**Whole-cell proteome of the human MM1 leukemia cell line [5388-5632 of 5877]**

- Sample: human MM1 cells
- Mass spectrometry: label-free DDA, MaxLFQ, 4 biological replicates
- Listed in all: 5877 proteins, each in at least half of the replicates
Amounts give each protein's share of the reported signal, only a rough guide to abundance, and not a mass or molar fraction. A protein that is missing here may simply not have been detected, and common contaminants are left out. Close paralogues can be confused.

- DNA-directed RNA polymerases I, II, and III subunit RPABC4 (POLR2K) [P53803]  4.7 ppm
- Cytoskeleton-associated protein 2-like (CKAP2L) [Q8IYA6]  4.7 ppm
- Iron-sulfur cluster co-chaperone protein HscB (HSCB) [Q8IWL3]  4.7 ppm
- Metalloproteinase inhibitor 1 (TIMP1) [P01033]  4.7 ppm
- Transmembrane protein 245 (TMEM245) [Q9H330]  4.7 ppm
- MTOR-associated protein MEAK7 (MEAK7) [Q6P9B6]  4.7 ppm
- Sorting nexin-4 (SNX4) [O95219]  4.6 ppm
- Protein phosphatase EYA3 (EYA3) [Q99504]  4.6 ppm
- Transient receptor potential cation channel subfamily V member 2 (TRPV2) [Q9Y5S1]  4.6 ppm
- G2/mitotic-specific cyclin-B1 (CCNB1) [P14635]  4.6 ppm
- DNA dC->dU-editing enzyme APOBEC-3B (APOBEC3B) [Q9UH17]  4.6 ppm
- Caspase recruitment domain-containing protein 6 (CARD6) [Q9BX69]  4.6 ppm
- Ribosomal protein S6 kinase beta-2 (RPS6KB2) [Q9UBS0]  4.6 ppm
- Arylsulfatase D (ARSD) [P51689]  4.6 ppm
- Signal peptide peptidase-like 2B (SPPL2B) [Q8TCT7]  4.6 ppm
- Nuclear prelamin A recognition factor (NARF) [Q9UHQ1]  4.6 ppm
- Inositol polyphosphate 1-phosphatase (INPP1) [P49441]  4.6 ppm
- Histone H1.0 (H1-0) [P07305]  4.6 ppm
- Protein GPR107 (GPR107) [Q5VW38]  4.6 ppm
- Alpha-1,2-mannosyltransferase ALG9 (ALG9) [Q9H6U8]  4.6 ppm
- Cyclin-D1-binding protein 1 (CCNDBP1) [O95273]  4.6 ppm
- CCAAT/enhancer-binding protein delta (CEBPD) [P49716]  4.6 ppm
- Protein cereblon (CRBN) [Q96SW2]  4.6 ppm
- Cytochrome c oxidase assembly protein COX19 (COX19) [Q49B96]  4.6 ppm
- GPI ethanolamine phosphate transferase 1 (PIGN) [O95427]  4.6 ppm
- Ras-related protein R-Ras (RRAS) [P10301]  4.5 ppm
- Sex comb on midleg-like protein 2 (SCML2) [Q9UQR0]  4.5 ppm
- F-box/LRR-repeat protein 18 (FBXL18) [Q96ME1]  4.5 ppm
- TRAF-interacting protein with FHA domain-containing protein A (TIFA) [Q96CG3]  4.5 ppm
- N-acetylglucosamine-6-phosphate deacetylase (AMDHD2) [Q9Y303]  4.5 ppm
- NF-kappa-B inhibitor-interacting Ras-like protein 2 (NKIRAS2) [Q9NYR9]  4.5 ppm
- Non-structural maintenance of chromosomes element 4 homolog A (NSMCE4A) [Q9NXX6]  4.5 ppm
- Inositol polyphosphate 5-phosphatase K (INPP5K) [Q9BT40]  4.5 ppm
- Mitochondrial transcription rescue factor 1 (MTRES1) [Q9P0P8]  4.5 ppm
- Microtubule-associated protein 1 light chain 3 beta (MAP1LC3B/MAP1LC3B2) [Q9GZQ8]  4.5 ppm
- Dual specificity mitogen-activated protein kinase kinase 6 (MAP2K6) [P52564]  4.5 ppm
- Leukocyte receptor cluster member 1 (LENG1) [Q96BZ8]  4.5 ppm
- Peripheral plasma membrane protein CASK (CASK) [O14936]  4.5 ppm
- E3 ubiquitin-protein ligase RNF169 (RNF169) [Q8NCN4]  4.5 ppm
- Receptor-interacting serine/threonine-protein kinase 3 (RIPK3) [Q9Y572]  4.5 ppm
- [Pyruvate dehydrogenase (acetyl-transferring)] kinase isozyme 1, mitochondrial (PDK1) [Q15118]  4.5 ppm
- Acyl-coenzyme A thioesterase THEM4 (THEM4) [Q5T1C6]  4.4 ppm
- Cell division cycle 7-related protein kinase (CDC7) [O00311]  4.4 ppm
- Melanoma antigen preferentially expressed in tumors (PRAME) [P78395]  4.4 ppm
- RNA polymerase I-specific transcription initiation factor RRN3 (RRN3) [Q9NYV6]  4.4 ppm
- N-acylneuraminate-9-phosphatase (NANP) [Q8TBE9]  4.4 ppm
- E3 SUMO-protein ligase PIAS4 (PIAS4) [Q8N2W9]  4.4 ppm
- Death-associated protein kinase 3 (DAPK3) [O43293]  4.4 ppm
- Single Ig IL-1-related receptor (SIGIRR) [Q6IA17]  4.4 ppm
- Centrosomal protein of 76 kDa (CEP76) [Q8TAP6]  4.4 ppm
- Alpha-(1,6)-fucosyltransferase (FUT8) [Q9BYC5]  4.4 ppm
- Anaphase-promoting complex subunit CDC26 (CDC26) [Q8NHZ8]  4.4 ppm
- Rab proteins geranylgeranyltransferase component A 1 (CHM) [P24386]  4.4 ppm
- 2-amino-3-ketobutyrate coenzyme A ligase, mitochondrial (GCAT) [O75600]  4.4 ppm
- Methionine aminopeptidase 1D, mitochondrial (METAP1D) [Q6UB28]  4.4 ppm
- Sister chromatid cohesion protein DCC1 (DSCC1) [Q9BVC3]  4.4 ppm
- Protein sel-1 homolog 3 (SEL1L3) [Q68CR1]  4.4 ppm
- Trafficking protein particle complex subunit 2-like protein (TRAPPC2L) [Q9UL33]  4.4 ppm
- Kelch domain-containing protein 3 (KLHDC3) [Q9BQ90]  4.3 ppm
- Heparan-alpha-glucosaminide N-acetyltransferase (HGSNAT) [Q68CP4]  4.3 ppm
- Dol-P-Man:Man(7)GlcNAc(2)-PP-Dol alpha-1,6-mannosyltransferase (ALG12) [Q9BV10]  4.3 ppm
- N-acylglucosamine 2-epimerase (RENBP) [P51606]  4.3 ppm
- STAGA complex 65 subunit gamma (SUPT7L) [O94864]  4.3 ppm
- F-box/SPRY domain-containing protein 1 (FBXO45) [P0C2W1]  4.3 ppm
- Arf-GAP with GTPase, ANK repeat and PH domain-containing protein 3 (AGAP3) [Q96P47]  4.3 ppm
- Autophagy-related protein 101 (ATG101) [Q9BSB4]  4.3 ppm
- Ubiquitin-conjugating enzyme E2 B (UBE2B) [P63146]  4.3 ppm
- Delta(14)-sterol reductase TM7SF2 (TM7SF2) [O76062]  4.2 ppm
- Protein Spindly (SPDL1) [Q96EA4]  4.2 ppm
- Mitogen-activated protein kinase 8 (MAPK8/MAPK10) [P45983]  4.2 ppm
- Glycerol kinase (GK/GK3) [P32189]  4.2 ppm
- DNA-binding protein RFXANK (RFXANK) [O14593]  4.2 ppm
- ADP-ribosylation factor-related protein 1 (ARFRP1) [Q13795]  4.2 ppm
- Zinc transporter 6 (SLC30A6) [Q6NXT4]  4.2 ppm
- Dual specificity protein kinase CLK2 (CLK2) [P49760]  4.2 ppm
- Zinc finger protein 385A (ZNF385A) [Q96PM9]  4.2 ppm
- WD and tetratricopeptide repeats protein 1 (WDTC1) [Q8N5D0]  4.2 ppm
- Uncharacterized protein C11orf98 (C11orf98) [E9PRG8]  4.2 ppm
- Ribonuclease P protein subunit p25-like protein (RPP25L) [Q8N5L8]  4.2 ppm
- Mitochondrial pyruvate carrier 1 (MPC1) [Q9Y5U8]  4.2 ppm
- Sorting nexin-8 (SNX8) [Q9Y5X2]  4.2 ppm
- Osteopetrosis-associated transmembrane protein 1 (OSTM1) [Q86WC4]  4.2 ppm
- Sodium/hydrogen exchanger 6 (SLC9A6) [Q92581]  4.2 ppm
- Disintegrin and metalloproteinase domain-containing protein 15 (ADAM15) [Q13444]  4.2 ppm
- NEDD4-binding protein 1 (N4BP1) [O75113]  4.2 ppm
- Beta-arrestin-2 (ARRB2) [P32121]  4.1 ppm
- UBX domain-containing protein 8 (UBXN8) [O00124]  4.1 ppm
- E3 ubiquitin-protein ligase RNF220 (RNF220) [Q5VTB9]  4.1 ppm
- Polyamine-transporting ATPase 13A3 (ATP13A3) [Q9H7F0]  4.1 ppm
- Ribonuclease P protein subunit p20 (POP7) [O75817]  4.1 ppm
- Plexin-D1 (PLXND1) [Q9Y4D7]  4.1 ppm
- S-adenosyl-L-methionine-dependent tRNA 4-demethylwyosine synthase TYW1 (TYW1/TYW1B) [Q9NV66]  4.1 ppm
- Ganglioside-induced differentiation-associated protein 2 (GDAP2) [Q9NXN4]  4.1 ppm
- 2-(3-amino-3-carboxypropyl)histidine synthase subunit 1 (DPH1) [Q9BZG8]  4.1 ppm
- tRNA pseudouridine synthase Pus10 (PUS10) [Q3MIT2]  4.1 ppm
- Small kinetochore-associated protein (KNSTRN) [Q9Y448]  4.1 ppm
- Rho guanine nucleotide exchange factor 10 (ARHGEF10) [O15013]  4.1 ppm
- Uncharacterized protein C15orf39 (C15orf39) [Q6ZRI6]  4.1 ppm
- Rab-like protein 2B (RABL2B/RABL2A) [Q9UNT1]  4.1 ppm
- Zinc finger protein 280C (ZNF280C) [Q8ND82]  4.1 ppm
- BAG family molecular chaperone regulator 3 (BAG3) [O95817]  4.1 ppm
- NARS [K7ENF0]  4.1 ppm
- tRNA methyltransferase 10 homolog A (TRMT10A) [Q8TBZ6]  4 ppm
- Sorting nexin-30 (SNX30) [Q5VWJ9]  4 ppm
- Plastin-1 (PLS1) [Q14651]  4 ppm
- General transcription factor IIH subunit 5 (GTF2H5) [Q6ZYL4]  4 ppm
- Metal cation symporter ZIP8 (SLC39A8) [Q9C0K1]  4 ppm
- NADH dehydrogenase [ubiquinone] 1 subunit C1, mitochondrial (NDUFC1) [O43677]  4 ppm
- Growth arrest-specific protein 7 (GAS7) [O60861]  4 ppm
- Zinc finger protein with KRAB and SCAN domains 1 (ZKSCAN1) [P17029]  4 ppm
- Transcription elongation factor SPT4 (SUPT4H1) [P63272]  4 ppm
- C-type lectin domain family 12 member A (CLEC12A) [Q5QGZ9]  4 ppm
- E3 ubiquitin-protein ligase ZNRF2 (ZNRF2) [Q8NHG8]  4 ppm
- BRCA1-A complex subunit Abraxas 1 (ABRAXAS1) [Q6UWZ7]  4 ppm
- T-cell immunomodulatory protein (ITFG1) [Q8TB96]  4 ppm
- Uridine-cytidine kinase-like 1 (UCKL1) [Q9NWZ5]  4 ppm
- Serine/threonine-protein kinase ATR (ATR) [Q13535]  4 ppm
- PHD finger protein 21A (PHF21A) [Q96BD5]  4 ppm
- Breast cancer type 1 susceptibility protein (BRCA1) [P38398]  3.9 ppm
- DENN domain-containing protein 1A (DENND1A) [Q8TEH3]  3.9 ppm
- Zinc finger TRAF-type-containing protein 1 (ZFTRAF1) [P0DTL6]  3.9 ppm
- COMM domain-containing protein 3 (COMMD3) [Q9UBI1]  3.9 ppm
- Putative heat shock protein HSP 90-alpha A4 (HSP90AA4P) [Q58FG1]  3.9 ppm
- Myelin protein zero-like protein 1 (MPZL1) [O95297]  3.9 ppm
- Cytochrome c oxidase assembly protein COX18, mitochondrial (COX18) [Q8N8Q8]  3.9 ppm
- N-alpha-acetyltransferase 30 (NAA30) [Q147X3]  3.9 ppm
- Serine/threonine-protein kinase PAK 4 (PAK4) [O96013]  3.9 ppm
- Inhibitor of nuclear factor kappa-B kinase subunit alpha (CHUK) [O15111]  3.9 ppm
- Transmembrane protein 164 (TMEM164) [Q5U3C3]  3.9 ppm
- Segment polarity protein dishevelled homolog DVL-3 (DVL3) [Q92997]  3.9 ppm
- Probable RNA-binding protein 23 (RBM23) [Q86U06]  3.9 ppm
- Alpha-ketoglutarate-dependent dioxygenase alkB homolog 4 (ALKBH4) [Q9NXW9]  3.9 ppm
- Centrosomal protein CCDC61 (CCDC61) [Q9Y6R9]  3.9 ppm
- 2-(3-amino-3-carboxypropyl)histidine synthase subunit 2 (DPH2) [Q9BQC3]  3.8 ppm
- Protein zyg-11 homolog B (ZYG11B) [Q9C0D3]  3.8 ppm
- Leucine-rich alpha-2-glycoprotein (LRG1) [P02750]  3.8 ppm
- Sestrin-1 (SESN1) [Q9Y6P5]  3.8 ppm
- Kinesin-like protein KIF16B (KIF16B) [Q96L93]  3.8 ppm
- Zinc finger FYVE domain-containing protein 1 (ZFYVE1) [Q9HBF4]  3.8 ppm
- Protein yippee-like 5 (YPEL5) [P62699]  3.8 ppm
- Fructosamine-3-kinase (FN3K) [Q9H479]  3.8 ppm
- Phosducin-like protein (PDCL) [Q13371]  3.8 ppm
- Bromodomain-containing protein 9 (BRD9) [Q9H8M2]  3.8 ppm
- DNA dC->dU-editing enzyme APOBEC-3G (APOBEC3G) [Q9HC16]  3.8 ppm
- Very low-density lipoprotein receptor (VLDLR) [P98155]  3.8 ppm
- GTP cyclohydrolase 1 (GCH1) [P30793]  3.8 ppm
- Sulfate transporter (SLC26A2) [P50443]  3.8 ppm
- Zinc finger protein 761 (ZNF761) [Q86XN6]  3.8 ppm
- 3',5'-cyclic-AMP phosphodiesterase 4D (PDE4D) [Q08499]  3.8 ppm
- Transforming growth factor-beta receptor-associated protein 1 (TGFBRAP1) [Q8WUH2]  3.7 ppm
- Katanin p80 WD40 repeat-containing subunit B1 (KATNB1) [Q9BVA0]  3.7 ppm
- YY1-associated protein 1 (YY1AP1) [Q9H869]  3.7 ppm
- Pericentrin (PCNT) [O95613]  3.7 ppm
- Neuronal-specific septin-3 (SEPTIN3) [Q9UH03]  3.7 ppm
- Mitofusin-1 (MFN1) [Q8IWA4]  3.7 ppm
- Transcriptional adapter 1 (TADA1) [Q96BN2]  3.7 ppm
- Kinesin light chain 2 (KLC2) [Q9H0B6]  3.7 ppm
- Trafficking protein particle complex subunit 6B (TRAPPC6B) [Q86SZ2]  3.7 ppm
- Transmembrane protein 222 (TMEM222) [Q9H0R3]  3.7 ppm
- ER degradation-enhancing alpha-mannosidase-like protein 1 (EDEM1) [Q92611]  3.7 ppm
- Neutrophil cytosol factor 2 (NCF2) [P19878]  3.7 ppm
- MAD2L1-binding protein (MAD2L1BP) [Q15013]  3.6 ppm
- Zinc finger protein 579 (ZNF579) [Q8NAF0]  3.6 ppm
- Battenin (CLN3) [Q13286]  3.6 ppm
- Methylglutaconyl-CoA hydratase, mitochondrial (AUH) [Q13825]  3.6 ppm
- BTB/POZ domain-containing protein KCTD9 (KCTD9) [Q7L273]  3.6 ppm
- Reduced folate transporter (SLC19A1) [P41440]  3.6 ppm
- Importin-13 (IPO13) [O94829]  3.6 ppm
- Nuclear exosome regulator NRDE2 (NRDE2) [Q9H7Z3]  3.6 ppm
- Junction plakoglobin (JUP) [P14923]  3.6 ppm
- BLOC-1-related complex subunit 6 (BORCS6) [Q96GS4]  3.6 ppm
- G-protein coupled receptor 183 (GPR183) [P32249]  3.6 ppm
- A6NP81  3.6 ppm
- E3 ubiquitin-protein ligase RNF168 (RNF168) [Q8IYW5]  3.6 ppm
- Sterol regulatory element-binding protein 2 (SREBF2) [Q12772]  3.6 ppm
- Kinesin-like protein KIF14 (KIF14) [Q15058]  3.6 ppm
- Interferon gamma receptor 1 (IFNGR1) [P15260]  3.6 ppm
- Mitochondrial fission regulator 2 (MTFR2) [Q6P444]  3.5 ppm
- Collagen alpha-1(I) chain (COL1A1) [P02452]  3.5 ppm
- F-box/LRR-repeat protein 12 (FBXL12) [Q9NXK8]  3.5 ppm
- Protein ITPRID2 (ITPRID2) [P28290]  3.5 ppm
- Serine/threonine-protein phosphatase 2A 55 kDa regulatory subunit B delta isoform (PPP2R2D) [Q66LE6]  3.5 ppm
- Claspin (CLSPN) [Q9HAW4]  3.5 ppm
- 5-taurinomethyluridine-[tRNA] synthase subunit MTO1, mitochondrial (MTO1) [Q9Y2Z2]  3.5 ppm
- RAD51-associated protein 1 (RAD51AP1) [Q96B01]  3.5 ppm
- DNA repair protein RAD51 homolog 3 (RAD51C) [O43502]  3.5 ppm
- rRNA methyltransferase 2, mitochondrial (MRM2) [Q9UI43]  3.5 ppm
- Paxillin (PXN) [P49023]  3.5 ppm
- Beta-1,4-galactosyltransferase 1 (B4GALT1) [P15291]  3.5 ppm
- Zinc finger FYVE domain-containing protein 16 (ZFYVE16) [Q7Z3T8]  3.5 ppm
- NAD-dependent protein deacetylase sirtuin-3, mitochondrial (SIRT3) [Q9NTG7]  3.4 ppm
- cAMP-dependent protein kinase type I-beta regulatory subunit (PRKAR1B) [P31321]  3.4 ppm
- Glutathione hydrolase 5 proenzyme (GGT5) [P36269]  3.4 ppm
- Large ribosomal subunit protein mL51 (MRPL51) [Q4U2R6]  3.4 ppm
- Protein YIF1A (YIF1A) [O95070]  3.4 ppm
- Cysteine protease ATG4C (ATG4C) [Q96DT6]  3.4 ppm
- Multiple inositol polyphosphate phosphatase 1 (MINPP1) [Q9UNW1]  3.4 ppm
- Ubiquitin carboxyl-terminal hydrolase 40 (USP40) [Q9NVE5]  3.4 ppm
- GSK3B-interacting protein (GSKIP) [Q9P0R6]  3.4 ppm
- Proton-coupled zinc antiporter SLC30A5 (SLC30A5) [Q8TAD4]  3.4 ppm
- Zinc finger and BTB domain-containing protein 34 (ZBTB34) [Q8NCN2]  3.3 ppm
- Interferon regulatory factor 2 (IRF2) [P14316]  3.3 ppm
- Gamma-tubulin complex component 6 (TUBGCP6) [Q96RT7]  3.3 ppm
- Tripartite motif-containing protein 59 (TRIM59) [Q8IWR1]  3.3 ppm
- Long-chain fatty acid transport protein 3 (SLC27A3) [Q5K4L6]  3.3 ppm
- Protein O-mannose kinase (POMK) [Q9H5K3]  3.3 ppm
- Exonuclease 3'-5' domain-containing protein 2 (EXD2) [Q9NVH0]  3.3 ppm
- Transcriptional-regulating factor 1 (TRERF1) [Q96PN7]  3.3 ppm
- Cytochrome c oxidase assembly protein COX11, mitochondrial (COX11) [Q9Y6N1]  3.3 ppm
- Suppressor of tumorigenicity 14 protein (ST14) [Q9Y5Y6]  3.3 ppm
- Ras-related protein Rab-22A (RAB22A) [Q9UL26]  3.3 ppm
- DNA (cytosine-5)-methyltransferase 3A (DNMT3A) [Q9Y6K1]  3.3 ppm
- Ribonuclease H1 (RNASEH1) [O60930]  3.2 ppm
- Transport and Golgi organization protein 2 homolog (TANGO2) [Q6ICL3]  3.2 ppm
- Gigaxonin (GAN) [Q9H2C0]  3.2 ppm
- Axin interactor, dorsalization-associated protein (AIDA) [Q96BJ3]  3.2 ppm
- Di-N-acetylchitobiase (CTBS) [Q01459]  3.2 ppm
- Protein YIPF6 (YIPF6) [Q96EC8]  3.2 ppm
- Transforming growth factor beta activator LRRC33 (NRROS) [Q86YC3]  3.2 ppm
- Protein FAM32A (FAM32A) [Q9Y421]  3.2 ppm
- Obscurin-like protein 1 (OBSL1) [O75147]  3.2 ppm
- Chondroitin sulfate synthase 1 (CHSY1) [Q86X52]  3.2 ppm
- Kidney mitochondrial carrier protein 1 (SLC25A30) [Q5SVS4]  3.2 ppm
- Adenosine 3'-phospho 5'-phosphosulfate transporter 2 (SLC35B3) [Q9H1N7]  3.2 ppm
- Tetraspanin-4 (TSPAN4) [O14817]  3.2 ppm
- Ubiquinol-cytochrome c reductase complex assembly factor 4 (UQCC4) [Q4G0I0]  3.2 ppm
- Proline-rich protein 11 (PRR11) [Q96HE9]  3.2 ppm
- Probable serine carboxypeptidase CPVL (CPVL) [Q9H3G5]  3.2 ppm
- Suppressor of tumorigenicity 7 protein (ST7) [Q9NRC1]  3.1 ppm
- Endonuclease/exonuclease/phosphatase family domain-containing protein 1 (EEPD1) [Q7L9B9]  3.1 ppm
- Natural cytotoxicity triggering receptor 3 ligand 1 (NCR3LG1) [Q68D85]  3.1 ppm
- TBC1 domain family member 22B (TBC1D22B) [Q9NU19]  3.1 ppm
- tRNA-splicing endonuclease subunit Sen15 (TSEN15) [Q8WW01]  3.1 ppm
- Protein kintoun (DNAAF2) [Q9NVR5]  3.1 ppm
- Mediator of RNA polymerase II transcription subunit 21 (MED21) [Q13503]  3.1 ppm
- DNA replication factor Cdt1 (CDT1) [Q9H211]  3.1 ppm
- STARD3 N-terminal-like protein (STARD3NL) [O95772]  3.1 ppm
- Glycosyltransferase 8 domain-containing protein 1 (GLT8D1) [Q68CQ7]  3.1 ppm
- Transmembrane protein 106B (TMEM106B) [Q9NUM4]  3.1 ppm
- Fibronectin type-III domain-containing protein 3A (FNDC3A) [Q9Y2H6]  3.1 ppm
- Protein DENND6A (DENND6A) [Q8IWF6]  3.1 ppm
- TGF-beta receptor type-1 (TGFBR1) [P36897]  3 ppm
- Choline/ethanolamine kinase (CHKB) [Q9Y259]  3 ppm
- ATP-dependent RNA helicase DDX3Y (DDX3Y) [O15523]  3 ppm
- SLAIN motif-containing protein 2 (SLAIN2) [Q9P270]  3 ppm